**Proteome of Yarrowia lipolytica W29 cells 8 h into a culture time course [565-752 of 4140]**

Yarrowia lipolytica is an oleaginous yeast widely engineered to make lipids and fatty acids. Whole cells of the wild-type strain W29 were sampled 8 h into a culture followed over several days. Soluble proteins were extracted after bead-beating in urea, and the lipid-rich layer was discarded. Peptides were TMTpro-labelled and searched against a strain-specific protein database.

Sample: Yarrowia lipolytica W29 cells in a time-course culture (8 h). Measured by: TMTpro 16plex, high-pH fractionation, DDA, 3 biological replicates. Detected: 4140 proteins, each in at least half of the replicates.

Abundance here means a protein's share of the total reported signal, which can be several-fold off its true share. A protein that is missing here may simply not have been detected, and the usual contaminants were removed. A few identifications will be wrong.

YALI_ATCC20460_B000370.1 (Note:Similar to NOG1 Nucleolar GTP-binding protein 1 (Eremothecium gossypii (strain ATCC 10895 / CBS 109.51 / FGSC 9923 / NRRL Y-1056))): 0.047%; YALI_ATCC20460_E005290.1 (Note:Protein of unknown function): 0.047%; YALI_ATCC20460_D008900.1 (Note:Similar to ams1 Alpha-mannosidase (Schizosaccharomyces pombe (strain 972 / ATCC 24843))): 0.047%; YALI_ATCC20460_C008280.1 (Note:Similar to SEC27 Coatomer subunit beta' (Saccharomyces cerevisiae (strain ATCC 204508 / S288c))): 0.047%; YALI_ATCC20460_C007510.1 (Note:Protein of unknown function): 0.047%; YALI_ATCC20460_B003160.1 (Note:Protein of unknown function): 0.047%; YALI_ATCC20460_F009300.1 (Note:Similar to SPF1 Endoplasmic reticulum transmembrane helix translocase (Saccharomyces cerevisiae (strain ATCC 204508 / S288c))): 0.047%; YALI_ATCC20460_B005620.1 (Note:Similar to PRE6 Proteasome subunit alpha type-4 (Saccharomyces cerevisiae (strain ATCC 204508 / S288c))): 0.047%; YALI_ATCC20460_F009650.1 (Note:Similar to ZPR1 Zinc finger chaperone ZPR1 (Saccharomyces cerevisiae (strain ATCC 204508 / S288c))): 0.047%; YALI_ATCC20460_D008170.1 (Note:Protein of unknown function): 0.047%; YALI_ATCC20460_E000690.1 (Note:Similar to RPL37A Large ribosomal subunit protein eL37A (Saccharomyces cerevisiae (strain ATCC 204508 / S288c))): 0.047%; YALI_ATCC20460_E005280.1 (Note:Similar to Mccc2 Probable methylcrotonoyl-CoA carboxylase beta chain, mitochondrial (Drosophila melanogaster)): 0.047%; YALI_ATCC20460_E008110.1 (Note:Similar to COX4 Cytochrome c oxidase subunit 4, mitochondrial (Saccharomyces cerevisiae (strain ATCC 204508 / S288c))): 0.046%; YALI_ATCC20460_E010580.1 (Note:Similar to CYP52A3-A Cytochrome P450 52A3-A (Candida maltosa)): 0.046%; YALI_ATCC20460_E010460.1 (Note:Similar to SPBC543.02c DnaJ homolog subfamily C member 7 homolog (Schizosaccharomyces pombe (strain 972 / ATCC 24843))): 0.046%; YALI_ATCC20460_E007380.1 (Note:Similar to YDR341C Arginine--tRNA ligase, cytoplasmic (Saccharomyces cerevisiae (strain ATCC 204508 / S288c))): 0.046%; YALI_ATCC20460_F005270.1 (Note:Similar to AN10778 DnaJ homolog 1, mitochondrial (Emericella nidulans (strain FGSC A4 / ATCC 38163 / CBS 112.46 / NRRL 194 / M139))): 0.046%; YALI_ATCC20460_C004080.1 (Note:Protein of unknown function): 0.046%; YALI_ATCC20460_D006650.1 (Note:Similar to FRS2 Phenylalanine--tRNA ligase alpha subunit (Saccharomyces cerevisiae (strain ATCC 204508 / S288c))): 0.046%; YALI_ATCC20460_B002510.1 (Note:Similar to gls2 Glucosidase 2 subunit alpha (Schizosaccharomyces pombe (strain 972 / ATCC 24843))): 0.046%; YALI_ATCC20460_B006320.1 (Note:Similar to AHA1 Hsp90 co-chaperone AHA1 (Saccharomyces cerevisiae (strain ATCC 204508 / S288c))): 0.045%; ARG8 (Note:Similar to ARG8 Acetylornithine aminotransferase, mitochondrial (Yarrowia lipolytica (strain CLIB 122 / E 150))): 0.045%; YALI_ATCC20460_E014170.1 (Note:Similar to CTT1 Catalase T (Saccharomyces cerevisiae (strain YJM789))): 0.045%; YALI_ATCC20460_F004160.1 (Note:Similar to FDH1 S-(hydroxymethyl)glutathione dehydrogenase (Candida maltosa)): 0.045%; YALI_ATCC20460_F002380.1 (Note:Similar to RPL21B Large ribosomal subunit protein eL21B (Saccharomyces cerevisiae (strain ATCC 204508 / S288c))): 0.045%.
YALI_ATCC20460_B005710.1 (Note:Similar to NAP1 Nucleosome assembly protein 1 (Candida albicans (strain SC5314 / ATCC MYA-2876))): 0.045%; YALI_ATCC20460_E013610.1 (Note:Similar to ADE1 Phosphoribosylaminoimidazole-succinocarboxamide synthase (Komagataella pastoris)): 0.045%; YALI_ATCC20460_F004250.1 (Note:Similar to RPN2 26S proteasome regulatory subunit RPN2 (Eremothecium gossypii (strain ATCC 10895 / CBS 109.51 / FGSC 9923 / NRRL Y-1056))): 0.045%; YALI_ATCC20460_E006510.1 (Note:Similar to Adhfe1 Hydroxyacid-oxoacid transhydrogenase, mitochondrial (Rattus norvegicus)): 0.045%; YALI_ATCC20460_E005430.1 (Note:Similar to YALI0E13057g Arginine biosynthesis bifunctional protein ArgJ, mitochondrial (Yarrowia lipolytica (strain CLIB 122 / E 150))): 0.045%; YALI_ATCC20460_E001290.1 (Note:Similar to PUP2 Proteasome subunit alpha type-5 (Saccharomyces cerevisiae (strain ATCC 204508 / S288c))): 0.045%; YALI_ATCC20460_E006700.1 (Note:Similar to UTP5 U3 small nucleolar RNA-associated protein 5 (Saccharomyces cerevisiae (strain ATCC 204508 / S288c))): 0.044%; YALI_ATCC20460_C000230.1 (Note:Similar to EGD2 Nascent polypeptide-associated complex subunit alpha (Yarrowia lipolytica (strain CLIB 122 / E 150))): 0.044%; YALI_ATCC20460_C004750.1 (Note:Similar to KES1 Oxysterol-binding protein homolog 4 (Saccharomyces cerevisiae (strain ATCC 204508 / S288c))): 0.044%; SVF1 (Note:Similar to SVF1 Ceramide-binding protein SVF1 (Yarrowia lipolytica (strain CLIB 122 / E 150))): 0.044%; YALI_ATCC20460_C004290.1 (Note:Similar to APE1 Vacuolar aminopeptidase 1 (Saccharomyces cerevisiae (strain ATCC 204508 / S288c))): 0.044%; YALI_ATCC20460_B004970.1 (Note:Similar to SEC16 COPII coat assembly protein SEC16 (Yarrowia lipolytica (strain CLIB 122 / E 150))): 0.044%; YALI_ATCC20460_D005960.1 (Note:Protein of unknown function): 0.044%; YALI_ATCC20460_D004870.1 (Note:Similar to RPT3 26S proteasome regulatory subunit 6B homolog (Saccharomyces cerevisiae (strain ATCC 204508 / S288c))): 0.044%; YALI_ATCC20460_B008270.1 (Note:Similar to PHB2 Prohibitin-2 (Saccharomyces cerevisiae (strain ATCC 204508 / S288c))): 0.044%; YALI_ATCC20460_C002350.1 (Note:Similar to SCL1 Proteasome subunit alpha type-1 (Saccharomyces cerevisiae (strain ATCC 204508 / S288c))): 0.044%; YALI_ATCC20460_E004860.1 (Note:Similar to SOL3 6-phosphogluconolactonase 3 (Saccharomyces cerevisiae (strain RM11-1a))): 0.044%; YALI_ATCC20460_F001070.1 (Note:Similar to SU2 Eukaryotic peptide chain release factor subunit 1 (Podospora anserina)): 0.044%; YALI_ATCC20460_D010000.1 (Note:Similar to RPL15B Large ribosomal subunit protein eL15B (Saccharomyces cerevisiae (strain ATCC 204508 / S288c))): 0.044%; TRR1 (Note:Similar to TRR1 Thioredoxin reductase (Yarrowia lipolytica (strain CLIB 122 / E 150))): 0.044%; YALI_ATCC20460_F002440.1 (Note:Protein of unknown function): 0.043%; YALI_ATCC20460_E004710.1 (Note:Similar to VMA10 V-type proton ATPase subunit G (Saccharomyces cerevisiae (strain ATCC 204508 / S288c))): 0.043%; YALI_ATCC20460_B000310.1 (Note:Similar to HMO1 High mobility group protein 1 (Saccharomyces cerevisiae (strain ATCC 204508 / S288c))): 0.043%; YALI_ATCC20460_E009420.1 (Note:Similar to rho1 GTP-binding protein rho1 (Schizosaccharomyces pombe (strain 972 / ATCC 24843))): 0.043%; YALI_ATCC20460_F004290.1 (Note:Similar to SER3 D-3-phosphoglycerate dehydrogenase 1 (Saccharomyces cerevisiae (strain ATCC 204508 / S288c))): 0.043%.
YALI_ATCC20460_F003650.1 (Note:Similar to RPL29 Large ribosomal subunit protein eL29 (Candida albicans (strain SC5314 / ATCC MYA-2876))): 0.043%; YALI_ATCC20460_E007760.1 (Note:Similar to sla1 La protein homolog (Schizosaccharomyces pombe (strain 972 / ATCC 24843))): 0.043%; YALI_ATCC20460_E008160.1 (Note:Similar to yfhM AB hydrolase superfamily protein YfhM (Bacillus subtilis (strain 168))): 0.043%; YALI_ATCC20460_A001070.1 (Note:Similar to SR45A Serine/arginine-rich splicing factor SR45a (Arabidopsis thaliana)): 0.043%; YALI_ATCC20460_E005110.1 (Note:Similar to kap123 Probable importin subunit beta-4 (Schizosaccharomyces pombe (strain 972 / ATCC 24843))): 0.043%; YALI_ATCC20460_D007370.1 (Note:Similar to mug70 Meiotically up-regulated gene 70 protein (Schizosaccharomyces pombe (strain 972 / ATCC 24843))): 0.042%; YALI_ATCC20460_E002790.1 (Note:Similar to TIM10 Mitochondrial import inner membrane translocase subunit TIM10 (Yarrowia lipolytica (strain CLIB 122 / E 150))): 0.042%; YALI_ATCC20460_D003620.1 (Note:Similar to GRP2 Putative NADPH-dependent methylglyoxal reductase GRP2 (Candida albicans (strain SC5314 / ATCC MYA-2876))): 0.042%; YALI_ATCC20460_F012200.1 (Note:Similar to DDB_G0275025 Putative protein disulfide-isomerase DDB_G0275025 (Dictyostelium discoideum)): 0.042%; YALI_ATCC20460_C004690.1 (Note:Similar to SPT5 Transcription elongation factor SPT5 (Yarrowia lipolytica (strain CLIB 122 / E 150))): 0.042%; YALI_ATCC20460_F000210.1 (Note:Similar to GLN1 Glutamine synthetase (Yarrowia lipolytica (strain CLIB 122 / E 150))): 0.042%; YALI_ATCC20460_E001060.1 (Note:Similar to PRM15 Phosphoribomutase (Saccharomyces cerevisiae (strain ATCC 204508 / S288c))): 0.042%; YALI_ATCC20460_D003470.1 (Note:Similar to rsm7 Small ribosomal subunit protein uS7m (Schizosaccharomyces pombe (strain 972 / ATCC 24843))): 0.042%; YALI_ATCC20460_C003620.1 (Note:Similar to SPBC4B4.04 Eukaryotic translation initiation factor 2A (Schizosaccharomyces pombe (strain 972 / ATCC 24843))): 0.042%; YALI_ATCC20460_E012460.1 (Note:Similar to rpl36 Large ribosomal subunit protein eL36 (Trichoderma hamatum)): 0.042%; YALI_ATCC20460_F010400.1 (Note:Protein of unknown function): 0.042%; YALI_ATCC20460_A003420.1 (Note:Similar to sconC E3 ubiquitin ligase complex SCF subunit sconC (Arthroderma otae (strain ATCC MYA-4605 / CBS 113480))): 0.042%; LYS4 (Note:Similar to LYS4 Homoaconitase, mitochondrial (Yarrowia lipolytica (strain CLIB 122 / E 150))): 0.042%; YALI_ATCC20460_E007230.1 (Note:Similar to AADAC Arylacetamide deacetylase (Oryctolagus cuniculus)): 0.042%; YALI_ATCC20460_C002810.1 (Note:Similar to hisHF Imidazole glycerol phosphate synthase hisHF (Emericella nidulans (strain FGSC A4 / ATCC 38163 / CBS 112.46 / NRRL 194 / M139))): 0.042%; YALI_ATCC20460_E005810.1 (Note:Similar to VAC8 Vacuolar protein 8 (Yarrowia lipolytica (strain CLIB 122 / E 150))): 0.042%; YALI_ATCC20460_D010230.1 (Note:Similar to SPAC694.04c MYG1 protein C694.04c (Schizosaccharomyces pombe (strain 972 / ATCC 24843))): 0.041%; YALI_ATCC20460_F004930.1 (Note:Protein of unknown function): 0.041%; YALI_ATCC20460_E009460.1 (Note:Similar to MCI4 NADH dehydrogenase [ubiquinone] 1 alpha subcomplex subunit MCI4 (Candida albicans (strain SC5314 / ATCC MYA-2876))): 0.041%; YALI_ATCC20460_E012080.1 (Note:Similar to AGM1 Phosphoacetylglucosamine mutase (Candida albicans)): 0.041%.
YALI_ATCC20460_C005690.1 (Note:Protein of unknown function): 0.041%; YALI_ATCC20460_D000140.1 (Note:Similar to SPBC16E9.02c CUE domain-containing protein 5 (Schizosaccharomyces pombe (strain 972 / ATCC 24843))): 0.041%; YALI_ATCC20460_E008410.1 (Note:Similar to BDF1 Bromodomain-containing factor 1 (Saccharomyces cerevisiae (strain ATCC 204508 / S288c))): 0.041%; YALI_ATCC20460_A000720.1 (Note:Protein of unknown function): 0.041%; YALI_ATCC20460_F000690.1 (Note:Similar to CIMG_07932 Putative ribose 5-phosphate isomerase (Coccidioides immitis (strain RS))): 0.041%; YALI_ATCC20460_F000670.1 (Note:Similar to CIMG_07933 Putative triosephosphate isomerase (Coccidioides immitis (strain RS))): 0.041%; YALI_ATCC20460_E002870.1 (Note:Similar to gad8 Serine/threonine-protein kinase gad8 (Schizosaccharomyces pombe (strain 972 / ATCC 24843))): 0.041%; YALI_ATCC20460_B008320.1 (Note:Similar to YALI0B20570g KNR4/SMI1 homolog (Yarrowia lipolytica (strain CLIB 122 / E 150))): 0.041%; YALI_ATCC20460_D011180.1 (Note:Similar to GGA2 ADP-ribosylation factor-binding protein GGA2 (Saccharomyces cerevisiae (strain ATCC 204508 / S288c))): 0.041%; YALI_ATCC20460_D003650.1 (Note:Similar to YDR541C Putative uncharacterized oxidoreductase YDR541C (Saccharomyces cerevisiae (strain ATCC 204508 / S288c))): 0.041%; YALI_ATCC20460_B000930.1 (Note:Similar to YMR196W Uncharacterized protein YMR196W (Saccharomyces cerevisiae (strain ATCC 204508 / S288c))): 0.041%; YALI_ATCC20460_B005990.1 (Note:Similar to YRB1 Ran-specific GTPase-activating protein 1 (Saccharomyces cerevisiae (strain ATCC 204508 / S288c))): 0.041%; FPR2 (Note:Similar to FPR2 FK506-binding protein 2 (Yarrowia lipolytica (strain CLIB 122 / E 150))): 0.041%; MAP2 (Note:Similar to MAP2 Methionine aminopeptidase 2 (Yarrowia lipolytica (strain CLIB 122 / E 150))): 0.04%; YALI_ATCC20460_F000870.1 (Note:Similar to plr1 Pyridoxal reductase (Schizosaccharomyces pombe (strain 972 / ATCC 24843))): 0.04%; YALI_ATCC20460_F004350.1 (Note:Similar to MRPL9 Large ribosomal subunit protein uL3m (Saccharomyces cerevisiae (strain ATCC 204508 / S288c))): 0.04%; YALI_ATCC20460_D007940.1 (Note:Protein of unknown function): 0.04%; YALI_ATCC20460_D008700.1 (Note:Similar to VPS17 Vacuolar protein sorting-associated protein 17 (Saccharomyces cerevisiae (strain ATCC 204508 / S288c))): 0.04%; YALI_ATCC20460_A000820.1 (Note:Similar to OSH6 Oxysterol-binding protein homolog 6 (Saccharomyces cerevisiae (strain ATCC 204508 / S288c))): 0.04%; SDS23 (Note:Similar to SDS23 Protein SDS23 (Yarrowia lipolytica (strain CLIB 122 / E 150))): 0.04%; YALI_ATCC20460_F004360.1 (Note:Similar to xpo1 Exportin-1 (Schizosaccharomyces pombe (strain 972 / ATCC 24843))): 0.04%; YALI_ATCC20460_E007450.1: 0.04%; YALI_ATCC20460_E003120.1 (Note:Similar to CSE1 Importin alpha re-exporter (Saccharomyces cerevisiae (strain ATCC 204508 / S288c))): 0.04%; YALI_ATCC20460_F007330.1 (Note:Protein of unknown function): 0.04%; YALI_ATCC20460_C003970.1 (Note:Similar to ILV6 Acetolactate synthase small subunit, mitochondrial (Saccharomyces cerevisiae (strain ATCC 204508 / S288c))): 0.04%.
YALI_ATCC20460_C000530.1 (Note:Similar to STH1 Nuclear protein STH1/NPS1 (Saccharomyces cerevisiae (strain ATCC 204508 / S288c))): 0.04%; YALI_ATCC20460_F002750.1 (Note:Similar to PRE8 Proteasome subunit alpha type-2 (Saccharomyces cerevisiae (strain ATCC 204508 / S288c))): 0.04%; CPA1 (Note:Similar to CPA1 Carbamoyl phosphate synthase arginine-specific small chain (Yarrowia lipolytica (strain CLIB 122 / E 150))): 0.04%; YALI_ATCC20460_B006090.1 (Note:Similar to ADE4 Amidophosphoribosyltransferase (Lachancea kluyveri)): 0.04%; YALI_ATCC20460_C004100.1 (Note:Similar to ppi1 Peptidyl-prolyl cis-trans isomerase (Schizosaccharomyces pombe (strain 972 / ATCC 24843))): 0.04%; URA6 (Note:Similar to URA6 Uridylate kinase (Saccharomyces cerevisiae (strain ATCC 204508 / S288c))): 0.04%; YALI_ATCC20460_F001040.1 (Note:Similar to USO1 Intracellular protein transport protein USO1 (Saccharomyces cerevisiae (strain ATCC 204508 / S288c))): 0.04%; YALI_ATCC20460_E007590.1 (Note:Similar to CDC37 Hsp90 co-chaperone Cdc37 (Candida albicans (strain SC5314 / ATCC MYA-2876))): 0.04%; YALI_ATCC20460_E010920.1 (Note:Similar to GAL10 Bifunctional protein GAL10 (Saccharomyces cerevisiae (strain ATCC 204508 / S288c))): 0.039%; YALI_ATCC20460_E011790.1 (Note:Similar to YALI0E28963g Adenylosuccinate synthetase (Yarrowia lipolytica (strain CLIB 122 / E 150))): 0.039%; YALI_ATCC20460_A006780.1 (Note:Protein of unknown function): 0.039%; YALI_ATCC20460_D008640.1 (Note:Similar to TIM44 Mitochondrial import inner membrane translocase subunit TIM44 (Saccharomyces cerevisiae (strain ATCC 204508 / S288c))): 0.039%; YALI_ATCC20460_E011910.1 (Note:Similar to SEC18 Vesicular-fusion protein SEC18 (Saccharomyces cerevisiae (strain ATCC 204508 / S288c))): 0.039%; YALI_ATCC20460_B003410.1 (Note:Similar to SOD2 Superoxide dismutase): 0.039%; YALI_ATCC20460_E008950.1 (Note:Similar to rpt4 Probable 26S proteasome subunit rpt4 (Schizosaccharomyces pombe (strain 972 / ATCC 24843))): 0.039%; YALI_ATCC20460_B001120.1 (Note:Similar to dapB Probable dipeptidyl-aminopeptidase B (Emericella nidulans (strain FGSC A4 / ATCC 38163 / CBS 112.46 / NRRL 194 / M139))): 0.039%; YALI_ATCC20460_C004220.1 (Note:Similar to VTC2 Vacuolar transporter chaperone complex subunit 2 (Saccharomyces cerevisiae (strain ATCC 204508 / S288c))): 0.039%; YALI_ATCC20460_E006880.1 (Note:Similar to COX12 Cytochrome c oxidase subunit 12, mitochondrial (Saccharomyces cerevisiae (strain ATCC 204508 / S288c))): 0.039%; YALI_ATCC20460_E006150.1 (Note:Similar to SHP1 UBX domain-containing protein 1 (Saccharomyces cerevisiae (strain ATCC 204508 / S288c))): 0.039%; YALI_ATCC20460_A006300.1 (Note:Similar to YJR096W Uncharacterized oxidoreductase YJR096W (Saccharomyces cerevisiae (strain ATCC 204508 / S288c))): 0.039%; YALI_ATCC20460_F003880.1 (Note:Protein of unknown function): 0.039%; YALI_ATCC20460_E002560.1 (Note:Similar to ERG20 Farnesyl pyrophosphate synthase (Saccharomyces cerevisiae (strain ATCC 204508 / S288c))): 0.039%; YALI_ATCC20460_E006570.1 (Note:Protein of unknown function): 0.039%; MGF1 (Note:Similar to StuA Cell pattern formation-associated protein StuA (Gibberella moniliformis (strain M3125 / FGSC 7600))): 0.039%; FES1 (Note:Similar to FES1 Hsp70 nucleotide exchange factor FES1 (Yarrowia lipolytica (strain CLIB 122 / E 150))): 0.039%.
YALI_ATCC20460_B009470.1 (Note:Similar to PBP1 PAB1-binding protein 1 (Saccharomyces cerevisiae (strain ATCC 204508 / S288c))): 0.039%; YALI_ATCC20460_C008340.1 (Note:Similar to YBL036C Pyridoxal phosphate homeostasis protein (Saccharomyces cerevisiae (strain ATCC 204508 / S288c))): 0.039%; YALI_ATCC20460_A004070.1 (Note:Similar to SRM1 Guanine nucleotide exchange factor SRM1 (Saccharomyces cerevisiae (strain ATCC 204508 / S288c))): 0.039%; YALI_ATCC20460_D004560.1 (Note:Similar to TRP3 Multifunctional tryptophan biosynthesis protein (Saccharomyces cerevisiae (strain ATCC 204508 / S288c))): 0.039%; YALI_ATCC20460_A003270.1 (Note:Similar to plsB Glycerol-3-phosphate acyltransferase (Actinobacillus pleuropneumoniae serotype 5b (strain L20))): 0.039%; HTA1 (Note:Similar to HTA1 Histone H2A (Yarrowia lipolytica (strain CLIB 122 / E 150))): 0.038%; YALI_ATCC20460_A002550.1 (Note:Similar to BNI4 Protein BNI4 (Saccharomyces cerevisiae (strain ATCC 204508 / S288c))): 0.038%; YALI_ATCC20460_F005000.1 (Note:Protein of unknown function): 0.038%; YALI_ATCC20460_E010340.1 (Note:Similar to Putative peroxiredoxin (Fragment) (Malassezia furfur)): 0.038%; YALI_ATCC20460_E013400.1 (Note:Similar to ARCN1 Coatomer subunit delta (Pongo abelii)): 0.038%; YALI_ATCC20460_A005830.1 (Note:Similar to BRO1 Vacuolar protein-sorting protein BRO1 (Yarrowia lipolytica (strain CLIB 122 / E 150))): 0.038%; YALI_ATCC20460_D002890.1 (Note:Similar to VPS21 Vacuolar protein sorting-associated protein 21 (Saccharomyces cerevisiae (strain ATCC 204508 / S288c))): 0.038%; YALI_ATCC20460_C003570.1 (Note:Similar to mmgB Probable 3-hydroxybutyryl-CoA dehydrogenase (Bacillus subtilis (strain 168))): 0.038%; YALI_ATCC20460_E002460.1 (Note:Protein of unknown function): 0.038%; YALI_ATCC20460_B001340.1 (Note:Similar to TFS1 Carboxypeptidase Y inhibitor (Saccharomyces cerevisiae (strain ATCC 204508 / S288c))): 0.038%; YALI_ATCC20460_D006130.1 (Note:Similar to YDR109C D-ribulokinase YDR109C (Saccharomyces cerevisiae (strain ATCC 204508 / S288c))): 0.038%; YALI_ATCC20460_E003160.1 (Note:Similar to DUR1,2 Urea amidolyase (Lachancea kluyveri)): 0.038%; YALI_ATCC20460_E002520.1 (Note:Similar to sou1 Sorbose reductase sou1 (Schizosaccharomyces pombe (strain 972 / ATCC 24843))): 0.038%; YALI_ATCC20460_A000960.1 (Note:Similar to NUO2 NADH-ubiquinone oxidoreductase subunit NUO2 (Candida albicans (strain SC5314 / ATCC MYA-2876))): 0.038%; YALI_ATCC20460_B007260.1 (Note:Similar to ENG1 Glucan endo-1,3-beta-D-glucosidase 1 (Candida albicans (strain SC5314 / ATCC MYA-2876))): 0.038%; YALI_ATCC20460_F009180.1 (Note:Similar to NUG1 Nuclear GTP-binding protein NUG1 (Saccharomyces cerevisiae (strain ATCC 204508 / S288c))): 0.037%; SEC23 (Note:Similar to SEC23 Protein transport protein SEC23 (Yarrowia lipolytica (strain CLIB 122 / E 150))): 0.037%; YALI_ATCC20460_E013490.1 (Note:Similar to aph1 Bis(5'-nucleosyl)-tetraphosphatase [asymmetrical] (Schizosaccharomyces pombe (strain 972 / ATCC 24843))): 0.037%; YALI_ATCC20460_B003390.1 (Note:Similar to RPL18A Large ribosomal subunit protein eL18A (Saccharomyces cerevisiae (strain ATCC 204508 / S288c))): 0.037%; YALI_ATCC20460_C005630.1 (Note:Similar to YJU3 Monoglyceride lipase (Saccharomyces cerevisiae (strain ATCC 204508 / S288c))): 0.037%.
YALI_ATCC20460_F010140.1 (Note:Similar to MTC1 Maintenance of telomere capping protein 1 (Saccharomyces cerevisiae (strain ATCC 204508 / S288c))): 0.037%; SEC13 (Note:Similar to SEC13 Protein transport protein SEC13 (Yarrowia lipolytica (strain CLIB 122 / E 150))): 0.037%; YALI_ATCC20460_D007740.1 (Note:Similar to YALI0B16192g Probable NADP-dependent mannitol dehydrogenase (Yarrowia lipolytica (strain CLIB 122 / E 150))): 0.037%; YALI_ATCC20460_A003510.1 (Note:Similar to VMA5 V-type proton ATPase subunit C (Saccharomyces cerevisiae (strain ATCC 204508 / S288c))): 0.037%; YALI_ATCC20460_B006070.1 (Note:Similar to cpr-c1 NADPH-dependent conjugated polyketone reductase C1 (Candida parapsilosis)): 0.037%; YALI_ATCC20460_D002410.1 (Note:Similar to GAS1 1,3-beta-glucanosyltransferase GAS1 (Saccharomyces cerevisiae (strain ATCC 204508 / S288c))): 0.037%; YALI_ATCC20460_D010700.1 (Note:Similar to TOP1 DNA topoisomerase 1 (Candida albicans)): 0.037%; YALI_ATCC20460_C000250.1 (Note:Protein of unknown function): 0.037%; YALI_ATCC20460_E008040.1 (Note:Similar to pdc2 Deadenylation-dependent mRNA-decapping factor pdc2 (Schizosaccharomyces pombe (strain 972 / ATCC 24843))): 0.037%; YALI_ATCC20460_F009600.1 (Note:Protein of unknown function): 0.037%; YALI_ATCC20460_F011880.1 (Note:Similar to NUP116 Nucleoporin NUP116/NSP116 (Saccharomyces cerevisiae (strain ATCC 204508 / S288c))): 0.036%; YALI_ATCC20460_D002110.1 (Note:Similar to ubxn-1 UBX domain-containing protein 1 (Caenorhabditis elegans)): 0.036%; RSM25 (Note:Similar to RSM25 Small ribosomal subunit protein mS23 (Yarrowia lipolytica (strain CLIB 122 / E 150))): 0.036%; YALI_ATCC20460_D006600.1 (Note:Protein of unknown function): 0.036%; YALI_ATCC20460_C001510.1 (Note:Protein of unknown function): 0.036%; SAC1 (Note:Similar to SAC1 Phosphatidylinositol-3-phosphatase SAC1 (Saccharomyces cerevisiae (strain ATCC 204508 / S288c))): 0.036%; QCR7 (Note:Similar to QCR7 Cytochrome b-c1 complex subunit 7 (Yarrowia lipolytica (strain CLIB 122 / E 150))): 0.036%; YALI_ATCC20460_E000240.1 (Note:Similar to MET14 Adenylyl-sulfate kinase (Saccharomyces bayanus)): 0.036%; YALI_ATCC20460_E000610.1 (Note:Similar to his3 Histidinol-phosphate aminotransferase (Schizosaccharomyces pombe (strain 972 / ATCC 24843))): 0.036%; YALI_ATCC20460_F008190.1 (Note:Similar to HEM15 Ferrochelatase, mitochondrial (Saccharomyces cerevisiae (strain ATCC 204508 / S288c))): 0.036%; YALI_ATCC20460_E001650.1 (Note:Similar to GCN20 Protein GCN20 (Saccharomyces cerevisiae (strain ATCC 204508 / S288c))): 0.036%; YALI_ATCC20460_D011200.1 (Note:Protein of unknown function): 0.036%; YALI_ATCC20460_B005950.1 (Note:Protein of unknown function): 0.036%; YALI_ATCC20460_E000190.1 (Note:Similar to GCV3 Glycine cleavage system H protein, mitochondrial (Saccharomyces cerevisiae (strain ATCC 204508 / S288c))): 0.036%; YALI_ATCC20460_C008350.1 (Note:Similar to LSG1 Large subunit GTPase 1 (Saccharomyces cerevisiae (strain ATCC 204508 / S288c))): 0.036%.
YALI_ATCC20460_B004070.1 (Note:Similar to NOP2 25S rRNA (cytosine(2870)-C(5))-methyltransferase (Saccharomyces cerevisiae (strain ATCC 204508 / S288c))): 0.036%; YALI_ATCC20460_E005990.1 (Note:Protein of unknown function): 0.036%; YALI_ATCC20460_B001230.1 (Note:Similar to FAHD2A Oxaloacetate tautomerase FAHD2A, mitochondrial (Bos taurus)): 0.036%; YALI_ATCC20460_E008100.1 (Note:Similar to rps2602 Small ribosomal subunit protein eS26B (Schizosaccharomyces pombe (strain 972 / ATCC 24843))): 0.036%; YALI_ATCC20460_B009150.1 (Note:Similar to aciA Formate dehydrogenase (Emericella nidulans (strain FGSC A4 / ATCC 38163 / CBS 112.46 / NRRL 194 / M139))): 0.036%; YALI_ATCC20460_D009500.1 (Note:Similar to snf21 Chromatin structure-remodeling complex subunit snf21 (Schizosaccharomyces pombe (strain 972 / ATCC 24843))): 0.036%; YALI_ATCC20460_D000250.1 (Note:Similar to AFG1 Protein AFG1 (Saccharomyces cerevisiae (strain ATCC 204508 / S288c))): 0.036%; YALI_ATCC20460_F006650.1 (Note:Similar to SWI3 SWI/SNF complex subunit SWI3 (Saccharomyces cerevisiae (strain ATCC 204508 / S288c))): 0.036%; YALI_ATCC20460_D004320.1 (Note:Similar to pcn1 Proliferating cell nuclear antigen (Schizosaccharomyces pombe (strain 972 / ATCC 24843))): 0.036%; YALI_ATCC20460_C002170.1 (Note:Similar to INH1 F(1)-ATPase inhibitor IF(1), mitochondrial (Saccharomyces cerevisiae (strain ATCC 204508 / S288c))): 0.036%; YALI_ATCC20460_F004560.1 (Note:Similar to SPBC2G5.01 UPF0674 endoplasmic reticulum membrane protein C2G5.01 (Schizosaccharomyces pombe (strain 972 / ATCC 24843))): 0.036%; RVB2 (Note:Similar to RVB2 RuvB-like helicase 2 (Yarrowia lipolytica (strain CLIB 122 / E 150))): 0.036%; YALI_ATCC20460_B008190.1 (Note:Similar to CIS3 Cell wall mannoprotein CIS3 (Saccharomyces cerevisiae (strain AWRI1631))): 0.036%.